# Gulonic acid

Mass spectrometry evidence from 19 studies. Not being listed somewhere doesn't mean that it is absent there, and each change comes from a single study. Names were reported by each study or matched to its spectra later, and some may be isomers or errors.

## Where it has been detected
- blood serum (Homo sapiens) — 2 studies
- blood plasma (Homo sapiens) — 2 studies
- blood plasma (Mus musculus) — 2 studies
- cultured cells (Beauveria bassiana) — 1 study
- larva (Danio rerio) — 1 study
- larva (Duponchelia fovealis) — 1 study
- larva (Duponchelia fovealis with Beauveria bassiana) — 1 study
- pancreas (Homo sapiens) — 1 study
- keratinocytes (Homo sapiens) — 1 study
- melanoma cells (Homo sapiens) — 1 study
- blood serum (Homo sapiens with Plasmodium falciparum) — 1 study
- fibroblasts (Homo sapiens) — 1 study
- bone marrow (Mus musculus) — 1 study
- cecal contents (Mus musculus) — 1 study
- cecal contents (Mus musculus with Clostridioides difficile) — 1 study
- feces (Mus musculus) — 1 study
- skeletal muscle (Mus musculus) — 1 study
- soft tissue sarcoma (Mus musculus) — 1 study
- bone marrow-derived macrophages (Mus musculus) — 1 study
- leaf (Panicum maximum) — 1 study
- liver (Rattus norvegicus) — 1 study
- hippocampus (Rattus norvegicus) — 1 study

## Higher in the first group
- whole 5 dpf zebrafish larvae (pools of 10); CID661578 (10 µM, 24 h) vs DMSO: 1.8x (n=6)

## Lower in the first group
- bone marrow-derived macrophages from mice, cultured with L929-conditioned medium; LPS priming and ATP stimulation vs untreated: 2x (n=4)
- cecal content of cefoperazone-treated adult C57BL/6 mice; 30 h after C. difficile challenge vs before challenge: 4.8x (n=7)